== Arabidopsis thaliana CRY1 – Cryptochrome-1 ==

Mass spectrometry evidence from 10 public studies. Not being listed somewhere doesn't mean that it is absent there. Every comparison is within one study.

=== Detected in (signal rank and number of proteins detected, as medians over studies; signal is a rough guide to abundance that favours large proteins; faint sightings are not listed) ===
- whole plant; no. 2700 of 8500 (2 studies, 2100 to 3300)
- seedling; no. 2800 of 5800 (5 studies, 1800 to 3700)
- leaf epidermis (Arabidopsis thaliana with Fusarium graminearum); no. 2200 of 3600 (1 study)
- shoot; no. 3200 of 6000 (3 studies, 2200 to 3600)

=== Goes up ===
- Arabidopsis thaliana plants; carbon starvation vs control with carbon, in atg8 nine-gene mutant: 11x (n=4)

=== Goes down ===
- seedlings of Arabidopsis thaliana Col-0; 150 mM NaCl for 2 days vs untreated, in Col-0: 1.9x (n=3)
- Arabidopsis thaliana plants; nitrogen starvation vs control with nitrogen, in atg8 nine-gene mutant: 3.6x (n=4)